## Cell wall-associated apoplastic proteins of non-acclimated Arabidopsis thaliana Col-0 rosettes (1 to 272 of 818)

Rosettes of the Arabidopsis accession Col-0, grown at 20 °C, were vacuum-infiltrated first with an isotonic sorbitol solution and then with sorbitol containing 200 mM CaCl2. Fluid was recovered by gentle centrifugation. The calcium step releases proteins held ionically in the cell wall, so this extract represents wall-associated proteins of the leaf apoplast.

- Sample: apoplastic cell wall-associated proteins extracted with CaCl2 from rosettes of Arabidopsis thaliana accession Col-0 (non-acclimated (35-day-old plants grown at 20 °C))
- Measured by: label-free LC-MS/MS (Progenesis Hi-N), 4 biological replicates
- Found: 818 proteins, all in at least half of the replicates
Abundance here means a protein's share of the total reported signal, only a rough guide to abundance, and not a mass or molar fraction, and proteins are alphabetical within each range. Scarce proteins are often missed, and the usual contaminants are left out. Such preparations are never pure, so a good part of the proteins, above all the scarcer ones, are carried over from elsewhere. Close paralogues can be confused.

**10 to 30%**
gene	accession	description	known_location
LTP1	Q42589	Non-specific lipid-transfer protein 1	secreted and cell wall

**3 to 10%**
symbol	protein_id	name	known_location
GER3	P94072	Germin-like protein subfamily 3 member 3	secreted and extracellular space
GLP1	P94040	Germin-like protein subfamily 3 member 1	secreted and extracellular space
LTP5	Q9XFS7	Non-specific lipid-transfer protein 5	

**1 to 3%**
gene	accession	protein_name	known_location
AED3	O04496	Aspartyl protease AED3	secreted and extracellular space
At1g29670	Q9C7N4	GDSL esterase/lipase At1g29670	secreted
At2g10940	AT2G10940	Bifunctional inhibitor/lipid-transfer protein/seed storage 2S albumin superfamily protein	
At3g54400	AT3G54400	Eukaryotic aspartyl protease family protein	
At5g07030	AT5G07030	Eukaryotic aspartyl protease family protein	
CYS4	Q84WT8	Cysteine proteinase inhibitor 4	secreted
GASA1	P46689	Gibberellin-regulated protein 1	secreted
PME3	O49006	Pectinesterase/pectinesterase inhibitor 3	secreted and extracellular space

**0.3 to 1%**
gene	accession	protein_name	known_location
AGP31	Q9FZA2	Non-classical arabinogalactan protein 31	secreted and cell wall
AT1G03220.1	AT1G03220.1	Eukaryotic aspartyl protease family protein	
AT1G03230.1	AT1G03230.1	Eukaryotic aspartyl protease family protein	
At1g29660	Q9C7N5	GDSL esterase/lipase At1g29660	secreted and extracellular space
At1g33590	AT1G33590	Leucine-rich repeat (LRR) family protein	
At1g33600	AT1G33600	Leucine-rich repeat (LRR) family protein	
At1g49750	AT1G49750	Leucine-rich repeat (LRR) family protein	
At1g75040	P28493	Pathogenesis-related protein 5	secreted and extracellular space
At1g78830	Q9ZVA2	EP1-like glycoprotein 2	secreted and cell wall
At1g78850	Q9ZVA4	EP1-like glycoprotein 3	secreted and cell wall
At3g16530	Q9LK72	Lectin-like protein At3g16530	secreted and extracellular space
At3g18280	AT3G18280	Bifunctional inhibitor/lipid-transfer protein/seed storage 2S albumin superfamily protein	
At3g20820	AT3G20820	Leucine-rich repeat (LRR) family protein	
At4g25900	AT4G25900	Galactose mutarotase-like superfamily protein	
At5g05960	AT5G05960	Bifunctional inhibitor/lipid-transfer protein/seed storage 2S albumin superfamily protein	
At5g11420	Q9LYE7	BIIDXI-like protein At5g11420	secreted and cell wall
ATTI6	O22869	Defensin-like protein 197	secreted
BGLU44	Q9LV33	Beta-glucosidase 44	secreted
DGR2	Q94F20	Protein DUF642 L-GALACTONO-1,4-LACTONE-RESPONSIVE GENE 2	secreted and cell wall
GASA14	Q9LFR3	Gibberellin-regulated protein 14	secreted
GASA4	P46690	Gibberellin-regulated protein 4	secreted
GEP	Q8VZF3	Probable glutamyl endopeptidase, chloroplastic	plastid and chloroplast
GRP3	Q9SL15	Glycine-rich protein 3	secreted and extracellular space
KTI5	Q9LMU2	Kunitz trypsin inhibitor 5	endoplasmic reticulum
LEC	Q9LJR2	Lectin-like protein LEC	secreted and extracellular space
LLP	Q9LZF5	Lectin-like protein	secreted and extracellular space
LTP2	Q9S7I3	Non-specific lipid-transfer protein 2	
LTP6	Q9LDB4	Non-specific lipid-transfer protein 6	
PAE11	Q9FH82	Pectin acetylesterase 11	secreted and cell wall
SBT1.7	O65351	Subtilisin-like protease SBT1.7	secreted and cell wall
SBT1.8	Q9ZUF6	Subtilisin-like protease SBT1.8	secreted

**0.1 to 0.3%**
gene	accession	description	known_location
ACP4	Q9SW21	Acyl carrier protein 4, chloroplastic	plastid and chloroplast
APG	Q9LU14	GDSL esterase/lipase APG	secreted
At1g02335	Q9FZ27	Germin-like protein subfamily 2 member 2	secreted and extracellular space
At1g03680	O48737	Thioredoxin M1, chloroplastic	plastid and chloroplast
At1g21670	AT1G21670	LOCATED IN: cell wall, plant-type cell wall	
At1g33811	Q8L5Z1	GDSL esterase/lipase At1g33811	secreted
At1g41830	AT1G41830	SKU5-similar 6	
At1g48750	AT1G48750	Bifunctional inhibitor/lipid-transfer protein/seed storage 2S albumin superfamily protein	
At1g53070	Q9LNN2	Lectin-like protein At1g53070	secreted and extracellular space
At1g53240	Q9ZP06	Malate dehydrogenase 1, mitochondrial	mitochondrion
At1g76160	AT1G76160	SKU5 similar 5	
At1g78820	Q9ZVA1	EP1-like glycoprotein 1	secreted and cell wall
At3g07010	Q9M8Z8	Probable pectate lyase 8	
At3g08030	AT3G08030	Protein of unknown function, DUF642	
At3g15360	Q9SEU6	Thioredoxin M4, chloroplastic	plastid and chloroplast
At3g23450	AT3G23450	unknown protein	
AT3G52500.1	AT3G52500.1	Eukaryotic aspartyl protease family protein	
At3g55430	AT3G55430	O-Glycosyl hydrolases family 17 protein	
At3g55800	P46283	Sedoheptulose-1,7-bisphosphatase, chloroplastic	plastid and chloroplast
At4g01700	AT4G01700	Chitinase family protein	
At4g20830	Q9SVG4	Berberine bridge enzyme-like 19	secreted and cell wall
AT4G22010.1	AT4G22010.1	SKU5 similar 4	
AT4G23820.1	AT4G23820.1	Pectin lyase-like superfamily protein	
At5g20950	AT5G20950	Glycosyl hydrolase family protein	
AT5G62350.1	AT5G62350.1	Plant invertase/pectin methylesterase inhibitor superfamily protein	
ATTI3	O22867	Defensin-like protein 194	secreted
BGAL1	Q9SCW1	Beta-galactosidase 1	secreted and extracellular space
BGAL10	Q9FN08	Beta-galactosidase 10	secreted and extracellular space
BGAL6	Q9FFN4	Beta-galactosidase 6	secreted and extracellular space
BXL1	Q9FGY1	Beta-D-xylosidase 1	secreted and extracellular space
BXL4	Q9FLG1	Beta-D-xylosidase 4	secreted
BXL7	Q9SGZ5	Probable beta-D-xylosidase 7	secreted and extracellular space
C/VIF1	F4HWQ8	Cell wall / vacuolar inhibitor of fructosidase 1	vacuole
CP12-2	Q9LZP9	Calvin cycle protein CP12-2, chloroplastic	plastid and chloroplast
CRRSP38	Q9LRJ9	Cysteine-rich repeat secretory protein 38	secreted
CRRSP55	Q9LV60	Cysteine-rich repeat secretory protein 55	secreted
CSP41B	Q9SA52	Chloroplast stem-loop binding protein of 41 kDa b, chloroplastic	plastid and chloroplast
CTIMC	P48491	Triosephosphate isomerase, cytosolic	cytoplasm and mitochondrion
CuAOalpha2	F4IAX0	Amine oxidase [copper-containing] alpha 2, peroxisomal	peroxisome
DIR21	Q9SS03	Dirigent protein 21	secreted
ENODL2	Q9T076	Early nodulin-like protein 2	cell membrane
ESM1	Q9LJG3	GDSL esterase/lipase ESM1	secreted
EXLA1	Q9LZT4	Expansin-like A1	membrane
EXPA11	Q9LNU3	Expansin-A11	secreted and cell wall
FBA2	Q944G9	Fructose-bisphosphate aldolase 2, chloroplastic	plastid and chloroplast
FLA1	Q9FM65	Fasciclin-like arabinogalactan protein 1	secreted and extracellular space
FLR1	Q9LH52	Leucine-rich repeat protein FLOR 1	cytoplasm and nucleus
GGT1	Q8VYW6	Glutathione hydrolase 1	secreted and extracellular space
GLP10	Q9M263	Germin-like protein subfamily 2 member 4	secreted and extracellular space
HEXO3	Q8L7S6	Beta-hexosaminidase 3	cell membrane
LFNR2	Q8W493	Ferredoxin--NADP reductase, leaf isozyme 2, chloroplastic	plastid and chloroplast
LPR2	Q949X9	Multicopper oxidase LPR2	endoplasmic reticulum
LTP7	Q9ZUK6	Non-specific lipid-transfer protein 7	
MS1	O50008	5-methyltetrahydropteroyltriglutamate--homocysteine methyltransferase 1	cytoplasm and cytosol
PER12	Q96520	Peroxidase 12	secreted and vacuole
PER31	Q9LHA7	Peroxidase 31	secreted
PER34	Q9SMU8	Peroxidase 34	secreted and vacuole
PGIP1	Q9M5J9	Polygalacturonase inhibitor 1	secreted and cell wall
PGIP2	Q9M5J8	Polygalacturonase inhibitor 2	secreted and cell wall
PRXQ	Q9LU86	Peroxiredoxin Q, chloroplastic	plastid and chloroplast
PSBQ1	Q9XFT3	Oxygen-evolving enhancer protein 3-1, chloroplastic	plastid and chloroplast
RPL12A	P36210	Large ribosomal subunit protein bL12cz	plastid and chloroplast
RPL14B	Q9T043	Large ribosomal subunit protein eL14y	
SCPL35	Q9LEY1	Serine carboxypeptidase-like 35	secreted
SHM1	Q9SZJ5	Serine hydroxymethyltransferase 1, mitochondrial	mitochondrion and cytoplasm
TGG1	P37702	Myrosinase 1	vacuole
TGG2	Q9C5C2	Myrosinase 2	
THF1	Q9SKT0	Protein THYLAKOID FORMATION 1, chloroplastic	plastid and chloroplast
TRX3	Q42403	Thioredoxin H3	cytoplasm
XTH4	Q39099	Xyloglucan endotransglucosylase/hydrolase protein 4	secreted and cell wall
XYL1	Q9S7Y7	Alpha-xylosidase 1	secreted and cell wall

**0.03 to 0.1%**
gene	protein_id	protein_name	known_location
ACA1	O04846	Alpha carbonic anhydrase 1, chloroplastic	plastid and chloroplast
ADG2	P55229	Glucose-1-phosphate adenylyltransferase large subunit 1, chloroplastic	plastid and chloroplast
AGAL1	Q9FT97	Alpha-galactosidase 1	secreted and cell wall
AGT1	Q56YA5	Serine--glyoxylate aminotransferase	peroxisome
AIR12	Q94BT2	Auxin-induced in root cultures protein 12	cell membrane
AIR3	Q9ZSP5	Subtilisin-like protease SBT5.3	secreted and cell wall
ARPN	Q8LG89	Basic blue protein	secreted and extracellular space
ASD1	Q9SG80	Alpha-L-arabinofuranosidase 1	secreted and extracellular space
ASPG1	Q9LS40	Protein ASPARTIC PROTEASE IN GUARD CELL 1	endoplasmic reticulum
At1g02360	AT1G02360	Chitinase family protein	
At1g04680	Q940Q1	Probable pectate lyase 1	
At1g05835	A8MS78	Uncharacterized protein At1g05835	
At1g09310	AT1G09310	Protein of unknown function, DUF538	
At1g13930	Q9XI93	Nodulin-related protein 2	
At1g28600	Q94F40	GDSL esterase/lipase At1g28600	secreted
At1g33610	AT1G33610	Leucine-rich repeat (LRR) family protein	
At1g49740	AT1G49740	PLC-like phosphodiesterases superfamily protein	
At1g73620	AT1G73620	Pathogenesis-related thaumatin superfamily protein	
At1g79720	AT1G79720	Eukaryotic aspartyl protease family protein	
At2g03980	Q9SIF5	GDSL esterase/lipase At2g03980	secreted
At2g22230	AT2G22230	Thioesterase superfamily protein	
At2g28790	AT2G28790	Pathogenesis-related thaumatin superfamily protein	
At2g34930	AT2G34930	disease resistance family protein / LRR family protein	
At2g43590	O24658	Endochitinase At2g43590	
At2g43620	O22841	Endochitinase At2g43620	
At3g02730	Q9XFH8	Thioredoxin F1, chloroplastic	plastid and chloroplast
At3g07320	AT3G07320	O-Glycosyl hydrolases family 17 protein	
At3g22120	AT3G22120	cell wall-plasma membrane linker protein	
AT3G44100.1	AT3G44100.1	MD-2-related lipid recognition domain-containing protein	
At3g47070	AT3G47070	LOCATED IN: thylakoid, chloroplast thylakoid membrane, chloroplast, chloroplast envelope	
AT3G47800.1	AT3G47800.1	Galactose mutarotase-like superfamily protein	
At3g53980	AT3G53980	Bifunctional inhibitor/lipid-transfer protein/seed storage 2S albumin superfamily protein	
AT3G61820.1	AT3G61820.1	Eukaryotic aspartyl protease family protein	
At3g62820	AT3G62820	Plant invertase/pectin methylesterase inhibitor superfamily protein	
At4g00165	Q8RW93	Putative lipid-binding protein At4g00165	secreted
At4g01130	Q9M153	GDSL esterase/lipase At4g01130	secreted
At4g12390	AT4G12390	pectin methylesterase inhibitor 1	
At4g18970	Q93YW8	GDSL esterase/lipase At4g18970	secreted
At4g21620	AT4G21620	glycine-rich protein	
At4g24350	AT4G24350	Phosphorylase superfamily protein	
At4g24780	Q9C5M8	Probable pectate lyase 18	
At5g06290	Q9C5R8	2-Cys peroxiredoxin BAS1-like, chloroplastic	plastid and chloroplast
At5g07830	Q9FF10	Heparanase-like protein 1	lysosome and secreted
At5g12940	AT5G12940	Leucine-rich repeat (LRR) family protein	
AT5G36700.1	AT5G36700.1	2-phosphoglycolate phosphatase 1	
At5g44400	Q9FKU8	Berberine bridge enzyme-like 26	secreted and cell wall
At5g55050	Q9FIA1	GDSL esterase/lipase At5g55050	secreted
At5g66590	AT5G66590	CAP (Cysteine-rich secretory proteins, Antigen 5, and Pathogenesis-related 1 protein) superfamily protein	
ATTI2	O22866	Defensin-like protein 193	secreted
BCA1	P27140	Beta carbonic anhydrase 1, chloroplastic	plastid and chloroplast
BCCP1	Q42533	Biotin carboxyl carrier protein of acetyl-CoA carboxylase 1, chloroplastic	plastid and chloroplast
BGAL2	Q9LFA6	Beta-galactosidase 2	secreted and extracellular space
BGAL8	Q9SCV4	Beta-galactosidase 8	secreted and extracellular space
BXL5	Q9LJN4	Probable beta-D-xylosidase 5	secreted and extracellular space
BXL6	Q9LXA8	Probable beta-D-xylosidase 6	secreted and extracellular space
CBBY	Q94K71	CBBY-like protein	plastid and chloroplast
CFBP1	P25851	Fructose-1,6-bisphosphatase 1, chloroplastic	plastid and chloroplast
CML13	Q94AZ4	Probable calcium-binding protein CML13	
CP12-1	O22914	Calvin cycle protein CP12-1, chloroplastic	plastid and chloroplast
CP29B	Q9ZUU4	RNA-binding protein CP29B, chloroplastic	plastid and chloroplast
CP31A	Q04836	31 kDa ribonucleoprotein, chloroplastic	plastid and chloroplast
CPX1	Q9LR75	Coproporphyrinogen-III oxidase 1, chloroplastic	plastid and chloroplast
CSD1	P24704	Superoxide dismutase [Cu-Zn] 1	cytoplasm and cytosol
CSD2	O78310	Superoxide dismutase [Cu-Zn] 2, chloroplastic	plastid and chloroplast
CSP41A	Q9LYA9	Chloroplast stem-loop binding protein of 41 kDa a, chloroplastic	plastid and chloroplast
CWINV1	Q43866	Beta-fructofuranosidase, insoluble isoenzyme CWINV1	secreted and extracellular space
CYP20-3	P34791	Peptidyl-prolyl cis-trans isomerase CYP20-3, chloroplastic	plastid and chloroplast
DIR20	Q9C891	Dirigent protein 20	secreted and extracellular space
DIR6	Q9SUQ8	Dirigent protein 6	secreted and extracellular space
ENODL14	Q9SK27	Early nodulin-like protein 14	cell membrane
ENODL19	Q9STZ8	Early nodulin-like protein 19	
EXL4	Q9FY71	Protein EXORDIUM-like 4	secreted and extracellular space
EXO	Q9ZPE7	Protein EXORDIUM	secreted and extracellular space
EXPA1	Q9C554	Expansin-A1	secreted and cell wall
EXPA6	Q38865	Expansin-A6	secreted and cell wall
EXPA8	O22874	Expansin-A8	secreted and cell wall
FAD-OXR	Q9SUC6	Berberine bridge enzyme-like 22	secreted and cell wall
FKBP13	Q9SCY2	Peptidyl-prolyl cis-trans isomerase FKBP13, chloroplastic	plastid and chloroplast
FKBP16-4	Q9SR70	Peptidyl-prolyl cis-trans isomerase FKBP16-4, chloroplastic	plastid and chloroplast
FLA13	Q9FFH6	Fasciclin-like arabinogalactan protein 13	cell membrane
FLA2	Q9SU13	Fasciclin-like arabinogalactan protein 2	cell membrane
FLA7	Q9SJ81	Fasciclin-like arabinogalactan protein 7	cell membrane
FLA8	O22126	Fasciclin-like arabinogalactan protein 8	cell membrane
FLA9	Q9ZWA8	Fasciclin-like arabinogalactan protein 9	cell membrane
FUC95A	Q8L7W8	Alpha-L-fucosidase 2	secreted and extracellular space
FXG1	Q9FXE5	Alpha-L-fucosidase 3	secreted and extracellular space
GAPB	P25857	Glyceraldehyde-3-phosphate dehydrogenase GAPB, chloroplastic	plastid and chloroplast
GASA6	Q6NMQ7	Gibberellin-regulated protein 6	secreted
GDH1	P25855	Glycine cleavage system H protein 1, mitochondrial	mitochondrion
GDPDL4	Q9FJ62	Glycerophosphodiester phosphodiesterase GDPDL4	cell membrane
GLP4	P94014	Germin-like protein subfamily 2 member 1	secreted and extracellular space
GLU1	Q9ZNZ7	Ferredoxin-dependent glutamate synthase 1, chloroplastic/mitochondrial	plastid and chloroplast
GLX1	O65398	Lactoylglutathione lyase GLX1	
GSA2	Q42522	Glutamate-1-semialdehyde 2,1-aminomutase 2, chloroplastic	plastid and chloroplast
HPR	Q9C9W5	Glycerate dehydrogenase HPR, peroxisomal	peroxisome
LFNR1	Q9FKW6	Ferredoxin--NADP reductase, leaf isozyme 1, chloroplastic	plastid and chloroplast
LOS1	Q9ASR1	Elongation factor 2	cytoplasm
LPD1	Q9M5K3	Dihydrolipoyl dehydrogenase 1, mitochondrial	mitochondrion
LRX3	Q9T0K5	Leucine-rich repeat extensin-like protein 3	secreted and cell wall
LTP3	Q9LLR7	Non-specific lipid-transfer protein 3	
LTPG1	Q9C7F7	Non-specific lipid transfer protein GPI-anchored 1	cell membrane and secreted
MDAR1	Q9LFA3	Monodehydroascorbate reductase 1, peroxisomal	peroxisome
NANA	Q9LTW4	Aspartic proteinase NANA, chloroplast	plastid and chloroplast
NDK1	P39207	Nucleoside diphosphate kinase 1	peroxisome and nucleus
NDPK2	O64903	Nucleoside diphosphate kinase II, chloroplastic	plastid and chloroplast
NIT1	P32961	Nitrilase 1	
PAD1	P30186	Proteasome subunit alpha type-7-A	cytoplasm and nucleus
PAE12	Q9SFF6	Pectin acetylesterase 12	secreted and cell wall
PAE2	F4I839	Pectin acetylesterase 2	secreted and cell wall
PAP29	Q9FMK9	Probable inactive purple acid phosphatase 29	secreted
PCAP1	Q96262	Plasma membrane-associated cation-binding protein 1	cell membrane and cytoplasm
PER49	O23237	Peroxidase 49	secreted
PER67	Q9LVL2	Peroxidase 67	secreted
PGK1	Q9LD57	Phosphoglycerate kinase 1, chloroplastic	plastid and chloroplast
PME61	Q9FK05	Probable pectinesterase/pectinesterase inhibitor 61	membrane
PPL1	P82538	PsbP-like protein 1, chloroplastic	plastid and chloroplast
PRXIIE	Q949U7	Peroxiredoxin-2E, chloroplastic	plastid and chloroplast
PSBO1	P23321	Oxygen-evolving enhancer protein 1-1, chloroplastic	plastid and chloroplast
PSRP2	Q8VYM4	Small ribosomal subunit protein cS22	plastid and chloroplast
RACK1A	O24456	Small ribosomal subunit protein RACK1z	cytoplasm and nucleus
RBCS-1B	P10796	Ribulose bisphosphate carboxylase small subunit 1B, chloroplastic	plastid and chloroplast
RBG7	Q03250	Glycine-rich RNA-binding protein 7	cytoplasm and nucleus
RBG8	Q03251	Glycine-rich RNA-binding protein 8	cytoplasm and nucleus
RD22	Q08298	BURP domain protein RD22	
RIDA	Q94JQ4	Reactive Intermediate Deaminase A, chloroplastic	plastid and chloroplast
RPL11	Q9MAP3	Large ribosomal subunit protein uL11c	plastid and chloroplast
SBT1.2	O64495	Subtilisin-like protease SBT1.2	secreted and extracellular space
SBT1.3	Q9FLI4	Subtilisin-like protease SBT1.3	secreted
SBT1.6	O49607	Subtilisin-like protease SBT1.6	
SBT3.13	Q8GUK4	Subtilisin-like protease SBT3.13	secreted
SBT4.14	Q9LLL8	Subtilisin-like protease SBT4.14	
SBTI1.1	Q84WS0	Subtilisin-like protease SBT1.1	secreted and extracellular space
SCPL24	Q9M099	Serine carboxypeptidase 24	secreted and extracellular space
SCPL25	Q8L9Y0	Serine carboxypeptidase-like 25	secreted
SCPL42	Q9FH05	Serine carboxypeptidase-like 42	secreted
TCTP1	P31265	Translationally-controlled tumor protein 1	cytoplasm and cytosol
TKL-1	Q8RWV0	Transketolase-1, chloroplastic	plastid and chloroplast
XTH7	Q8LER3	Probable xyloglucan endotransglucosylase/hydrolase protein 7	secreted and cell wall

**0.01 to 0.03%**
gene	accession	protein	known_location
At2g20420	O82662	Succinate--CoA ligase [ADP-forming] subunit beta, mitochondrial	mitochondrion
AT5G11720.1	AT5G11720.1	Glycosyl hydrolases family 31 protein	
At5g34940	Q9FZP1	Heparanase-like protein 3	lysosome and secreted
atpB	P19366	ATP synthase subunit beta, chloroplastic	plastid and chloroplast
ChiC	O81862	Class V chitinase	
CICDH	Q9SRZ6	Cytosolic isocitrate dehydrogenase [NADP]	cytoplasm and cytosol
CPN20	O65282	20 kDa chaperonin, chloroplastic	plastid and chloroplast
CYS5	Q41916	Cysteine proteinase inhibitor 5	secreted
DHAR1	Q9FWR4	Glutathione S-transferase DHAR1, mitochondrial	mitochondrion and cytoplasm
EXLA2	Q9SVE5	Expansin-like A2	secreted
LTPG6	F4I082	Non-specific lipid transfer protein GPI-anchored 6	cell membrane
MDH1	P93819	Malate dehydrogenase 1, cytoplasmic	cytoplasm
NADP-ME2	Q9LYG3	NADP-dependent malic enzyme 2	cytoplasm
QCT	Q84WV9	Glutaminyl-peptide cyclotransferase	endoplasmic reticulum
RALF23	Q9LUS7	Rapid alkalinization factor 23	secreted
SCPL46	Q8VY01	Serine carboxypeptidase-like 46	secreted
SSL11	P92976	Protein STRICTOSIDINE SYNTHASE-LIKE 11	vacuole
TL29	P82281	Thylakoid lumenal 29 kDa protein, chloroplastic	plastid and chloroplast
XCP2	Q9LM66	Cysteine protease XCP2	vacuole and cell membrane
XTH33	Q8LC45	Probable xyloglucan endotransglucosylase/hydrolase protein 33	secreted and cell wall

Non-specific lipid-transfer proteins, especially LTP1 and LTP5, dominate the extract, followed by germin-like proteins, GDSL esterases, aspartyl proteases and pectin methylesterase PME3. Values are shares of the total protein signal, not amounts. Chloroplast proteins are also carried into the extract: the Rubisco large subunit ranks third, ahead of most wall proteins.